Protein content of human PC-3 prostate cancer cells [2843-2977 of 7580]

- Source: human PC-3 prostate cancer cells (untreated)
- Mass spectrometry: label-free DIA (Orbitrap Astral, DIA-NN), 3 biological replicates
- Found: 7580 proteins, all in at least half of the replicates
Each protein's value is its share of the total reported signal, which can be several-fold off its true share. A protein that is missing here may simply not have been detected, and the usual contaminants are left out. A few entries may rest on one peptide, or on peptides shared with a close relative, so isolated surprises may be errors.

{"gene": "RTN4", "share (ppm)": 57}
{"gene": "EXOSC5", "share (ppm)": 57}
{"gene": "BYSL", "share (ppm)": 56}
{"gene": "DLG3", "share (ppm)": 56}
{"gene": "PLEKHA5", "share (ppm)": 56}
{"gene": "OTUD4", "share (ppm)": 56}
{"gene": "ECE1", "share (ppm)": 56}
{"gene": "CD58", "share (ppm)": 56}
{"gene": "RAD18", "share (ppm)": 56}
{"gene": "VHL", "share (ppm)": 56}
{"gene": "EDEM3", "share (ppm)": 56}
{"gene": "SLC31A1", "share (ppm)": 56}
{"gene": "HTATIP2", "share (ppm)": 56}
{"gene": "NIT1", "share (ppm)": 56}
{"gene": "UBE3C", "share (ppm)": 56}
{"gene": "GTF2E1", "share (ppm)": 56}
{"gene": "TRIOBP", "share (ppm)": 56}
{"gene": "CHMP1B", "share (ppm)": 56}
{"gene": "ICMT", "share (ppm)": 56}
{"gene": "VPS33A", "share (ppm)": 56}
{"gene": "GDAP1", "share (ppm)": 56}
{"gene": "APIP", "share (ppm)": 56}
{"gene": "POLR1F", "share (ppm)": 56}
{"gene": "KLHDC4", "share (ppm)": 56}
{"gene": "IRF2BP1", "share (ppm)": 56}
{"gene": "SLC4A1AP", "share (ppm)": 56}
{"gene": "GOLGB1", "share (ppm)": 56}
{"gene": "CTDSPL2", "share (ppm)": 56}
{"gene": "CBS", "share (ppm)": 56}
{"gene": "PVR", "share (ppm)": 56}
{"gene": "EI24", "share (ppm)": 56}
{"gene": "PPWD1", "share (ppm)": 56}
{"gene": "BICD2", "share (ppm)": 56}
{"gene": "CASC3", "share (ppm)": 56}
{"gene": "TRAPPC5", "share (ppm)": 56}
{"gene": "CDH2", "share (ppm)": 56}
{"gene": "RBM19", "share (ppm)": 55}
{"gene": "KCMF1", "share (ppm)": 55}
{"gene": "THOC5", "share (ppm)": 55}
{"gene": "FADD", "share (ppm)": 55}
{"gene": "ERLIN1", "share (ppm)": 55}
{"gene": "HNRNPH2", "share (ppm)": 55}
{"gene": "SKIC2", "share (ppm)": 55}
{"gene": "ABLIM1", "share (ppm)": 55}
{"gene": "GOPC", "share (ppm)": 55}
{"gene": "SHARPIN", "share (ppm)": 55}
{"gene": "MAP9", "share (ppm)": 55}
{"gene": "SEPTIN8", "share (ppm)": 55}
{"gene": "JAGN1", "share (ppm)": 55}
{"gene": "CEBPZOS", "share (ppm)": 55}
{"gene": "FASTKD5", "share (ppm)": 55}
{"gene": "PDE12", "share (ppm)": 55}
{"gene": "FMR1", "share (ppm)": 55}
{"gene": "UTP3", "share (ppm)": 55}
{"gene": "COA7", "share (ppm)": 55}
{"gene": "FIP1L1", "share (ppm)": 55}
{"gene": "RIF1", "share (ppm)": 55}
{"gene": "CHID1", "share (ppm)": 55}
{"gene": "EXOC5", "share (ppm)": 55}
{"gene": "TOR3A", "share (ppm)": 55}
{"gene": "TIMM8A", "share (ppm)": 55}
{"gene": "UTP6", "share (ppm)": 55}
{"gene": "GALE", "share (ppm)": 55}
{"gene": "MORF4L1", "share (ppm)": 55}
{"gene": "GGH", "share (ppm)": 55}
{"gene": "SLC25A13", "share (ppm)": 55}
{"gene": "LETMD1", "share (ppm)": 54}
{"gene": "PIK3C3", "share (ppm)": 54}
{"gene": "MIEF1", "share (ppm)": 54}
{"gene": "RTL8C/RTL8B/RTL8A", "share (ppm)": 54}
{"gene": "RAB33B", "share (ppm)": 54}
{"gene": "DECR2", "share (ppm)": 54}
{"gene": "SPEN", "share (ppm)": 54}
{"gene": "CLP1", "share (ppm)": 54}
{"gene": "NUDT19", "share (ppm)": 54}
{"gene": "LMBR1", "share (ppm)": 54}
{"gene": "SURF6", "share (ppm)": 54}
{"gene": "ZER1", "share (ppm)": 54}
{"gene": "RTF2", "share (ppm)": 54}
{"gene": "STX18", "share (ppm)": 54}
{"gene": "ABCD3", "share (ppm)": 54}
{"gene": "EIF1AD", "share (ppm)": 54}
{"gene": "PRKAG1/PRKAG2", "share (ppm)": 54}
{"gene": "ARMC10", "share (ppm)": 54}
{"gene": "TMEM41A", "share (ppm)": 54}
{"gene": "RPP25L", "share (ppm)": 54}
{"gene": "TMEM230", "share (ppm)": 54}
{"gene": "MCFD2", "share (ppm)": 54}
{"gene": "FCF1", "share (ppm)": 54}
{"gene": "CORO1A", "share (ppm)": 54}
{"gene": "NLN", "share (ppm)": 54}
{"gene": "FOCAD", "share (ppm)": 54}
{"gene": "OSGEPL1", "share (ppm)": 53}
{"gene": "SULF2", "share (ppm)": 53}
{"gene": "ABHD16A", "share (ppm)": 53}
{"gene": "COG2", "share (ppm)": 53}
{"gene": "LYRM4", "share (ppm)": 53}
{"gene": "XAB2", "share (ppm)": 53}
{"gene": "SETD7", "share (ppm)": 53}
{"gene": "PMF1", "share (ppm)": 53}
{"gene": "EXOSC3", "share (ppm)": 53}
{"gene": "UPF2", "share (ppm)": 53}
{"gene": "THOC6", "share (ppm)": 53}
{"gene": "LSS", "share (ppm)": 53}
{"gene": "MECR", "share (ppm)": 53}
{"gene": "MRPL27", "share (ppm)": 53}
{"gene": "MIEN1", "share (ppm)": 53}
{"gene": "TTC4", "share (ppm)": 53}
{"gene": "SULT1A3/SULT1A4", "share (ppm)": 53}
{"gene": "MGRN1", "share (ppm)": 53}
{"gene": "SNX1", "share (ppm)": 53}
{"gene": "UNC119B/UNC119", "share (ppm)": 53}
{"gene": "DHRS3", "share (ppm)": 53}
{"gene": "CDK5RAP3", "share (ppm)": 53}
{"gene": "ANLN", "share (ppm)": 53}
{"gene": "ROCK1", "share (ppm)": 53}
{"gene": "RWDD4", "share (ppm)": 53}
{"gene": "FXR2", "share (ppm)": 53}
{"gene": "COX16", "share (ppm)": 53}
{"gene": "DRG2", "share (ppm)": 53}
{"gene": "DPH5", "share (ppm)": 53}
{"gene": "ASH2L", "share (ppm)": 53}
{"gene": "ARFIP2", "share (ppm)": 53}
{"gene": "SNX9", "share (ppm)": 53}
{"gene": "NMRAL1", "share (ppm)": 53}
{"gene": "CDKN2B", "share (ppm)": 53}
{"gene": "GBA2", "share (ppm)": 52}
{"gene": "BLOC1S3", "share (ppm)": 52}
{"gene": "RDH11", "share (ppm)": 52}
{"gene": "NOP9", "share (ppm)": 52}
{"gene": "AGO3/AGO2/AGO1", "share (ppm)": 52}
{"gene": "DCAF7", "share (ppm)": 52}
{"gene": "DNAJC10", "share (ppm)": 52}
{"gene": "QRICH1", "share (ppm)": 52}
{"gene": "CLU", "share (ppm)": 52}